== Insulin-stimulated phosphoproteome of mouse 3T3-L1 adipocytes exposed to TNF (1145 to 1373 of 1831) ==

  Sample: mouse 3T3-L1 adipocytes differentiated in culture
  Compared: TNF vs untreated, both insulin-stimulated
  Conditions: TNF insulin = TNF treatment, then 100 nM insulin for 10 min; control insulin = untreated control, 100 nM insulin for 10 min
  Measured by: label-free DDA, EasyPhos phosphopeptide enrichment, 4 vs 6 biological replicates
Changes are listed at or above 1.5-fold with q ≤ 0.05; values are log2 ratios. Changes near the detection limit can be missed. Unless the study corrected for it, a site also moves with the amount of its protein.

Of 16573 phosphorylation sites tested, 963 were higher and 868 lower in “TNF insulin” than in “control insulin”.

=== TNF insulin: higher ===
gene	residue	accession	protein	log2 ratio	consistent replicates
Szrd1	S37	Q6NXN1	SUZ RNA-binding domain-containing	+1.0	4/4
Dbnl	T299	Q62418	Drebrin-like protein	+1.0	4/4
Cgnl1	S262	Q6AW69	Cingulin-like protein 1	+1.0	4/4
Map4	S345	P27546	Microtubule-associated protein 4	+1.0	4/4
Stx6	S2	Q9JKK1	Syntaxin-6	+1.0	4/4
Vim	S56	P20152	Vimentin	+1.0	4/4
Bcl7c	S97 and/or S100	O08664	B-cell CLL/lymphoma 7 protein family member C	+0.9	4/4
Cttnbp2nl	S488	Q99LJ0	CTTNBP2 N-terminal-like protein	+0.9	4/4
Vim	S420	P20152	Vimentin	+0.9	4/4
Epb41l3	S486	Q9WV92	Band 4.1-like protein 3	+0.9	4/4
Cdc42ep1	S121	Q91W92	Cdc42 effector protein 1	+0.9	4/4
Mitf	S414	Q08874	Microphthalmia-associated transcription factor	+0.9	4/4
Tpm2	S179	P58774	Tropomyosin beta chain	+0.9	4/4
Tfe3	S565	Q64092	Transcription factor E3	+0.9	3/3
Ctnnd1	S230	P30999	Catenin delta-1	+0.9	4/4
Optn	S187	Q8K3K8	Optineurin	+0.9	4/4
Bicc1	S637	Q99MQ1	Protein bicaudal C homolog 1	+0.9	2/2
Gng12	S7	Q9DAS9	Guanine nucleotide-binding protein G(I)/G(S)/G(O) subunit gamma-12	+0.9	4/4
Ntpcr	S176	Q9CQA9	Cancer-related nucleoside-triphosphatase homolog	+0.9	4/4
Mical3	S1307	Q8CJ19	[F-actin]-monooxygenase MICAL3	+0.9	4/4
Stk10	S437	O55098	Serine/threonine-protein kinase 10	+0.9	4/4
Irx1	S447	P81068	Iroquois-class homeodomain protein IRX-1	+0.9	4/4
Peak1	S1206	Q69Z38	Inactive tyrosine-protein kinase PEAK1	+0.9	4/4
Rrp15	S265	Q9CYX7	RRP15-like protein	+0.9	4/4
Ptpn12	S673	P35831	Tyrosine-protein phosphatase non-receptor type 12	+0.9	4/4
Chchd6	S13	Q91VN4	MICOS complex subunit Mic25	+0.9	4/4
Atrx	S590	Q61687	Transcriptional regulator ATRX	+0.9	3/3
Map4	S517	P27546	Microtubule-associated protein 4	+0.9	4/4
Pcm1	S116	Q9R0L6	Pericentriolar material 1 protein	+0.9	4/4
Tnks1bp1	S300	P58871	182 kDa tankyrase-1-binding protein	+0.9	4/4
Cdc42ep1	S207	Q91W92	Cdc42 effector protein 1	+0.9	4/4
Ahnak	S5198	E9Q616	AHNAK nucleoprotein	+0.9	4/4
Adam17	S794	Q9Z0F8	Disintegrin and metalloproteinase domain-containing protein 17	+0.9	4/4
Sdf4	S93	Q61112	45 kDa calcium-binding protein	+0.9	4/4
Cavin3	S62	Q91VJ2	Caveolae-associated protein 3	+0.9	4/4
Lgals1	S30	P16045	Galectin-1	+0.9	4/4
Capza2	S9	P47754	F-actin-capping protein subunit alpha-2	+0.9	4/4
Tjap1	S330	Q9DCD5	Tight junction-associated protein 1	+0.9	4/4
Znf496	S182	Q5SXI5	Zinc finger protein 496	+0.9	4/4
Pabir2	S25	Q6NZE7	PABIR family member 2	+0.9	4/4
Slirp	T104	Q9D8T7	SRA stem-loop-interacting RNA-binding protein, mitochondrial	+0.9	4/4
Synpo	S488	Q8CC35	Synaptopodin	+0.9	4/4
Naf1	S308	Q3UMQ8	H/ACA ribonucleoprotein complex non-core subunit NAF1	+0.9	4/4
Cdc42ep1	S205	Q91W92	Cdc42 effector protein 1	+0.9	4/4
Cnot3	S299	Q8K0V4	CCR4-NOT transcription complex subunit 3	+0.9	4/4
Tfe3	S553	Q64092	Transcription factor E3	+0.9	4/4
Trafd1	S450	Q3UDK1	TRAF-type zinc finger domain-containing protein 1	+0.9	4/4
Zbed3	S191	Q9D0L1	Zinc finger BED domain-containing protein 3	+0.9	4/4
Mphosph10	S346	Q810V0	U3 small nucleolar ribonucleoprotein protein MPP10	+0.9	4/4
Zfp36l1	S54	P23950	mRNA decay activator protein ZFP36L1	+0.9	4/4
Pcm1	T1847	Q9R0L6	Pericentriolar material 1 protein	+0.9	4/4
Ncl	S616	P09405	Nucleolin	+0.9	4/4
Nufip2	S113	Q5F2E7	FMR1-interacting protein NUFIP2	+0.9	4/4
Tmod3	S25	Q9JHJ0	Tropomodulin-3	+0.9	3/3
Phldb2	S486	Q8K1N2	Pleckstrin homology-like domain family B member 2	+0.9	4/4
Dnajc24	S139	Q91ZF0	DnaJ homolog subfamily C member 24	+0.9	4/4
Trim3	S7	Q9R1R2	Tripartite motif-containing protein 3	+0.9	4/4
Map1a	S2066	Q9QYR6	Microtubule-associated protein 1A	+0.9	4/4
Map4	S785	P27546	Microtubule-associated protein 4	+0.9	4/4
Proser3	S591	Q7TSA6	Proline and serine-rich protein 3	+0.9	3/3
Srrm1	S784	Q52KI8	Serine/arginine repetitive matrix protein 1	+0.9	4/4
Pxn	S340	Q8VI36	Paxillin	+0.9	4/4
Pml	S17	Q60953	Protein PML	+0.9	4/4
Stk10	S20	O55098	Serine/threonine-protein kinase 10	+0.9	4/4
Siglec1	S1677	Q62230	Sialoadhesin	+0.9	4/4
Ube2v1	S146	Q9CZY3	Ubiquitin-conjugating enzyme E2 variant 1	+0.9	4/4
Peak1	S1203	Q69Z38	Inactive tyrosine-protein kinase PEAK1	+0.9	4/4
Marcks	S160	P26645	Myristoylated alanine-rich C-kinase substrate	+0.9	4/4
Map7d1	S460	A2AJI0	MAP7 domain-containing protein 1	+0.9	4/4
Cep350	S691	E9Q309	Centrosome-associated protein 350	+0.9	4/4
Gorasp2	S411	Q99JX3	Golgi reassembly-stacking protein 2	+0.9	4/4
Arhgef17	S728	Q80U35	Rho guanine nucleotide exchange factor 17	+0.9	4/4
Jpt2	S30	Q6PGH2	Jupiter microtubule associated homolog 2	+0.9	4/4
Peak1	S584	Q69Z38	Inactive tyrosine-protein kinase PEAK1	+0.9	4/4
Agfg1	T177	Q8K2K6	Arf-GAP domain and FG repeat-containing protein 1	+0.9	4/4
Srsf2	S191	Q62093	Serine/arginine-rich splicing factor 2	+0.9	4/4
Arhgef17	S906	Q80U35	Rho guanine nucleotide exchange factor 17	+0.9	4/4
Snu13	S122	Q9D0T1	NHP2-like protein 1	+0.9	3/3
Tiam1	S231	Q60610	Rho guanine nucleotide exchange factor TIAM1	+0.9	4/4
Ahnak	S213	E9Q616	AHNAK nucleoprotein	+0.9	4/4
Ccdc186	S759	Q8C9S4	Coiled-coil domain-containing protein 186	+0.9	4/4
Tmpo	S66	Q61033	Lamina-associated polypeptide 2, isoforms alpha/zeta	+0.9	4/4
Pgrmc2	S98	Q80UU9	Membrane-associated progesterone receptor component 2	+0.9	4/4
Fsaf1	S7	Q8CIL4	40S small subunit processome assembly factor 1	+0.9	4/4
Zc3hav1	S324	Q3UPF5	Zinc finger CCCH-type antiviral protein 1	+0.9	4/4
Pebp1	S113	P70296	Phosphatidylethanolamine-binding protein 1	+0.8	4/4
Ppp1r12a	S299	Q9DBR7	Protein phosphatase 1 regulatory subunit 12A	+0.8	4/4
Sec16b	S34	Q91XT4	Protein transport protein Sec16B	+0.8	2/2
Brms1l	S197	Q3U1T3	Breast cancer metastasis-suppressor 1-like protein	+0.8	4/4
Ankrd17	S2063	Q99NH0	Ankyrin repeat domain-containing protein 17	+0.8	4/4
H2ax	S137 and/or S140	P27661	Histone H2AX	+0.8	4/4
Tcof1	S843	O08784	Treacle protein	+0.8	4/4
Lmna	S212	P48678	Prelamin-A/C	+0.8	4/4
Vim	S459	P20152	Vimentin	+0.8	4/4
Eva1b	T149	Q8K2Y3	Protein eva-1 homolog B	+0.8	3/3
Zc2hc1a	T243	Q8BJH1	Zinc finger C2HC domain-containing protein 1A	+0.8	4/4
Eva1b	T86	Q8K2Y3	Protein eva-1 homolog B	+0.8	4/4
Parp9	S42	Q8CAS9	Protein mono-ADP-ribosyltransferase PARP9	+0.8	4/4
Nab1	S327	Q61122	NGFI-A-binding protein 1	+0.8	4/4
Tsc22d4	S62	Q9EQN3	TSC22 domain family protein 4	+0.8	4/4
Cep55	S428	Q8BT07	Centrosomal protein of 55 kDa	+0.8	4/4
Arhgap23	S361	Q69ZH9	Rho GTPase-activating protein 23	+0.8	4/4
Snn	S49	P61807	Stannin	+0.8	4/4
Marcks	S156	P26645	Myristoylated alanine-rich C-kinase substrate	+0.8	4/4
Chmp4b	S184	Q9D8B3	Charged multivesicular body protein 4b	+0.8	4/4
Ncor1	S1207	Q60974	Nuclear receptor corepressor 1	+0.8	4/4
Lima1	S360	Q9ERG0	LIM domain and actin-binding protein 1	+0.8	4/4
Map4	T657	P27546	Microtubule-associated protein 4	+0.8	4/4
M6pr	S268	P24668	Cation-dependent mannose-6-phosphate receptor	+0.8	4/4
Clip1	S199	Q922J3	CAP-Gly domain-containing linker protein 1	+0.8	4/4
Ahnak	S116	E9Q616	AHNAK nucleoprotein	+0.8	4/4
Zfp36l1	S92	P23950	mRNA decay activator protein ZFP36L1	+0.8	4/4
Adam17	T735	Q9Z0F8	Disintegrin and metalloproteinase domain-containing protein 17	+0.8	4/4
Bin1	S298	O08539	Myc box-dependent-interacting protein 1	+0.8	4/4
Fnbp1	S299	Q80TY0	Formin-binding protein 1	+0.8	4/4

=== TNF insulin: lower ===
gene	site	accession	description	log2 ratio	consistent replicates
Pald1	S347	P70261	Paladin	-0.8	4/4
Asxl2	S590	Q8BZ32	Putative Polycomb group protein ASXL2	-0.8	4/4
Sdhaf4	S56	Q8BTE0	Succinate dehydrogenase assembly factor 4, mitochondrial	-0.8	3/3
Dennd4a	S1225	E9Q8V6	DENN domain containing 4A	-0.8	4/4
Tns1	S1067	E9Q0S6	Tensin-1	-0.8	4/4
Gab1	Y660	Q9QYY0	GRB2-associated-binding protein 1	-0.8	4/4
Clcc1	S429 and/or S433	Q99LI2	Chloride channel CLIC-like protein 1	-0.8	4/4
Pip4p2	T89	Q9CZX7	Type 2 phosphatidylinositol 4,5-bisphosphate 4-phosphatase	-0.8	2/2
Zbtb16	T282	Q3UQ17	Zinc finger and BTB domain containing 16	-0.8	4/4
Hspa12b	S276	Q9CZJ2	Heat shock 70 kDa protein 12B	-0.8	4/4
Ncbp1	T21	Q3UYV9	Nuclear cap-binding protein subunit 1	-0.8	4/4
Tnk2	S622	O54967	Activated CDC42 kinase 1	-0.8	4/4
Mrm3	S42	Q5ND52	rRNA methyltransferase 3, mitochondrial	-0.8	4/4
Srrm2	S1876	Q8BTI8	Serine/arginine repetitive matrix protein 2	-0.8	4/4
Tom1	S462	O88746	Target of Myb1 membrane trafficking protein	-0.8	4/4
Add1	S12	Q9QYC0	Alpha-adducin	-0.8	4/4
Miga2	S276	Q8BK03	Mitoguardin 2	-0.8	4/4
Aldh1a7	S2	O35945	Aldehyde dehydrogenase, cytosolic 1	-0.8	4/4
Sorbs1	S345	Q62417	Sorbin and SH3 domain-containing protein 1	-0.8	4/4
Smarcc2	S306	Q6PDG5	SWI/SNF complex subunit SMARCC2	-0.8	4/4
Dab2ip	S992	Q3UHC7	Disabled homolog 2-interacting protein	-0.8	4/4
Rreb1	S161	Q3UH06	Ras-responsive element-binding protein 1	-0.8	4/4
Herc2	S1367	Q4U2R1	E3 ubiquitin-protein ligase HERC2	-0.8	3/3
Tbc1d9b	S997	Q5SVR0	TBC1 domain family member 9B	-0.8	4/4
Mtmr6	S585	Q8VE11	Phosphatidylinositol-3,5-bisphosphate 3-phosphatase MTMR6	-0.8	4/4
Scrib	S1287	Q80U72	Protein scribble homolog	-0.8	4/4
Pgd	S126	Q9DCD0	6-phosphogluconate dehydrogenase, decarboxylating	-0.8	4/4
Pi4ka	S263	E9Q3L2	Phosphatidylinositol 4-kinase alpha	-0.8	4/4
Wnk4	S783	Q80UE6	Serine/threonine-protein kinase WNK4	-0.8	4/4
Plin1	S492	Q8CGN5	Perilipin-1	-0.8	4/4
Usp24	S85	B1AY13	Ubiquitin carboxyl-terminal hydrolase 24	-0.8	2/2
Mtmr2	S58	Q9Z2D1	Phosphatidylinositol-3,5-bisphosphate 3-phosphatase MTMR2	-0.8	4/4
Nfrkb	S228	Q6PIJ4	Nuclear factor related to kappa-B-binding protein	-0.8	4/4
Itsn1	S315	Q9Z0R4	Intersectin-1	-0.8	4/4
Epb41l1	S684	Q9Z2H5	Band 4.1-like protein 1	-0.8	4/4
Rin2	S495	Q9D684	Ras and Rab interactor 2	-0.8	4/4
Tbc1d4	S604	Q8BYJ6	TBC1 domain family member 4	-0.8	2/2
Aldh1a7	S3	O35945	Aldehyde dehydrogenase, cytosolic 1	-0.8	4/4
Pds5a	S1300	Q6A026	Sister chromatid cohesion protein PDS5 homolog A	-0.8	4/4
Szt2	S2135	A2A9C3	KICSTOR complex protein SZT2	-0.8	4/4
Ccnt2	S596	Q7TQK0	Cyclin-T2	-0.8	4/4
Cdc42bpa	S1706	Q3UU96	Serine/threonine-protein kinase MRCK alpha	-0.8	4/4
Senp7	S47	Q8BUH8	Sentrin-specific protease 7	-0.8	4/4
Ptdss2	S16	Q9Z1X2	Phosphatidylserine synthase 2	-0.8	4/4
Rps6ka4	T687	Q9Z2B9	Ribosomal protein S6 kinase alpha-4	-0.8	4/4
Lipe	S651	P54310	Hormone-sensitive lipase	-0.8	4/4
Pde3b	S15	Q61409	cGMP-inhibited 3',5'-cyclic phosphodiesterase 3B	-0.8	4/4
Prkag2	S86	Q91WG5	5'-AMP-activated protein kinase subunit gamma-2	-0.8	3/3
Srrm2	S1982	Q8BTI8	Serine/arginine repetitive matrix protein 2	-0.8	4/4
Huwe1	S3758	Q7TMY8	E3 ubiquitin-protein ligase HUWE1	-0.8	4/4
Lpin1	Y102	Q91ZP3	Phosphatidate phosphatase LPIN1	-0.8	4/4
Gpi	S237	P06745	Glucose-6-phosphate isomerase	-0.8	4/4
Atg2b	S1741	Q80XK6	Autophagy-related protein 2 homolog B	-0.8	4/4
Tmem94	S221 and/or S225	Q7TSH8	Transmembrane protein 94	-0.8	4/4
Lin9	S65	Q8C735	Protein lin-9 homolog	-0.8	4/4
Syde2	S1203	E9PUP1	Synapse defective 1, Rho GTPase, homolog 2 (C. elegans)	-0.8	4/4
Pdzd2	S923	E9Q1M1	PDZ domain-containing protein 2	-0.8	3/3
Spag7	S219	Q7TNE3	Sperm-associated antigen 7	-0.8	4/4
Atg16l1	S287	Q8C0J2	Autophagy-related protein 16-1	-0.8	3/3
Helz	S1668	Q6DFV5	Probable helicase with zinc finger domain	-0.8	3/3
Srrm2	S1970	Q8BTI8	Serine/arginine repetitive matrix protein 2	-0.8	4/4
Pde3b	S550	Q61409	cGMP-inhibited 3',5'-cyclic phosphodiesterase 3B	-0.8	4/4
Eif4g3	T441	Q80XI3	Eukaryotic translation initiation factor 4 gamma 3	-0.8	4/4
Srrm2	S1372	Q8BTI8	Serine/arginine repetitive matrix protein 2	-0.8	4/4
Bicral	S939	Q8CHH5	BRD4-interacting chromatin-remodeling complex-associated protein-like	-0.8	4/4
Irs2	S385	P81122	Insulin receptor substrate 2	-0.8	4/4
Lpin1	S356	Q91ZP3	Phosphatidate phosphatase LPIN1	-0.8	4/4
Pip4p1	S169	Q3TWL2	Type 1 phosphatidylinositol 4,5-bisphosphate 4-phosphatase	-0.8	4/4
Chd2	S1727	E9PZM4	Chromodomain-helicase-DNA-binding protein 2	-0.8	4/4
Pip4k2b	Y320	Q80XI4	Phosphatidylinositol 5-phosphate 4-kinase type-2 beta	-0.8	3/3
Srrm2	S1994	Q8BTI8	Serine/arginine repetitive matrix protein 2	-0.7	4/4
Atg2b	S496	Q80XK6	Autophagy-related protein 2 homolog B	-0.7	4/4
Irs1	S1096	P35569	Insulin receptor substrate 1	-0.7	4/4
Bltp1	S3653	A2AAE1	Bridge-like lipid transfer protein family member 1	-0.7	4/4
Epb41l1	S639	Q9Z2H5	Band 4.1-like protein 1	-0.7	4/4
Fchsd2	S681	Q3USJ8	F-BAR and double SH3 domains protein 2	-0.7	4/4
Lrrc8d	S247	Q8BGR2	Volume-regulated anion channel subunit LRRC8D	-0.7	4/4
Ncor1	S509	Q60974	Nuclear receptor corepressor 1	-0.7	4/4
Pitpnm2	S880	Q6ZPQ6	Membrane-associated phosphatidylinositol transfer protein 2	-0.7	4/4
Irs1	S325	P35569	Insulin receptor substrate 1	-0.7	4/4
Enox1	S403	Q8BHR2	Ecto-NOX disulfide-thiol exchanger 1	-0.7	4/4
Vcl	S579	Q64727	Vinculin	-0.7	4/4
Pc	S293	Q05920	Pyruvate carboxylase, mitochondrial	-0.7	4/4
Arid1b	S1567	E9Q4N7	AT-rich interactive domain-containing protein 1B	-0.7	4/4
Twf1	S143	Q91YR1	Twinfilin-1	-0.7	3/3
Rexo1	S487	Q7TT28	RNA exonuclease 1 homolog	-0.7	4/4
Mideas	S988	E9Q2I4	Mitotic deacetylase associated SANT domain protein	-0.7	4/4
Slmap	S148	Q3URD3	Sarcolemmal membrane-associated protein	-0.7	4/4
Trim28	S489	Q62318	Transcription intermediary factor 1-beta	-0.7	4/4
Aup1	S290	P70295	Lipid droplet-regulating VLDL assembly factor AUP1	-0.7	4/4
Ralgapa2	S765	A3KGS3	Ral GTPase-activating protein subunit alpha-2	-0.7	4/4
Sh2d3c	S435	Q9QZS8	SH2 domain-containing protein 3C	-0.7	4/4
Rai1	S1332	Q61818	Retinoic acid-induced protein 1	-0.7	4/4
Irf3	S171	P70671	Interferon regulatory factor 3	-0.7	4/4
Irs1	S526	P35569	Insulin receptor substrate 1	-0.7	4/4
Rptor	S859	Q8K4Q0	Regulatory-associated protein of mTOR	-0.7	4/4
Gys1	S711	Q9Z1E4	Glycogen [starch] synthase, muscle	-0.7	2/2
Tns1	S1423	E9Q0S6	Tensin-1	-0.7	4/4
Mtmr1	S657	Q9Z2C4	Phosphatidylinositol-3-phosphate phosphatase MTMR1	-0.7	4/4
Matr3	S188	Q8K310	Matrin-3	-0.7	4/4
Marf1	S65	Q8BJ34	Meiosis regulator and mRNA stability factor 1	-0.7	4/4
Cbll1	S201	Q9JIY2	E3 ubiquitin-protein ligase Hakai	-0.7	4/4
Rps6ka1	S358	P18653	Ribosomal protein S6 kinase alpha-1	-0.7	4/4
Dgat1	S20	Q9Z2A7	Diacylglycerol O-acyltransferase 1	-0.7	4/4
Cdk12	T688	Q14AX6	Cyclin-dependent kinase 12	-0.7	4/4
Son	S2038 and/or T2040	Q9QX47	Protein SON	-0.7	4/4
Fam13a	S526	Q8BGI4	Protein FAM13A	-0.7	4/4
Pde3b	S507	Q61409	cGMP-inhibited 3',5'-cyclic phosphodiesterase 3B	-0.7	3/3
Usp24	Y50	B1AY13	Ubiquitin carboxyl-terminal hydrolase 24	-0.7	3/3
Ddb2	S12	Q99J79	DNA damage-binding protein 2	-0.7	4/4
Eif4ebp1	S64	Q60876	Eukaryotic translation initiation factor 4E-binding protein 1	-0.7	4/4
Trak1	S532	Q6PD31	Trafficking kinesin-binding protein 1	-0.7	4/4
Purg	S166	Q8R4E6	Purine-rich element-binding protein gamma	-0.7	4/4
Arhgap35	S589	Q91YM2	Rho GTPase-activating protein 35	-0.7	4/4